Title: Bos taurus NOP56 – Nucleolar protein 56

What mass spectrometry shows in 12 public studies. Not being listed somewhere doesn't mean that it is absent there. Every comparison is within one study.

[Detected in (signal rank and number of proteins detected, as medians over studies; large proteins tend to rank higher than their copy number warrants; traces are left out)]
- peripheral blood lymphocytes  rank 180 of 1900 (1 study)
- blastocyst  rank 370 of 2200 (2 studies, 220 to 520)
- rumen epithelium  rank 570 of 3000 (1 study)
- testis  rank 980 of 4400 (1 study)
- MDBK cells (Bos taurus with Caprine alphaherpesvirus 1)  rank 850 of 3100 (1 study)
- anterior pituitary  rank 970 of 3800 (1 study)
- myoblasts  rank 1100 of 4800 (1 study)
- MDBK cells  rank 920 of 3100 (1 study)
- cumulus cells  rank 780 of 2100 (1 study)
- arcuate nucleus  rank 1200 of 4300 (1 study)
- granulosa cells  rank 1500 of 4100 (1 study)

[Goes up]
- blastocyst vs 8-12 cell stage [pools of 4 in vivo-developed embryos from Holstein donor cows]: quantified only in blastocyst (n=4)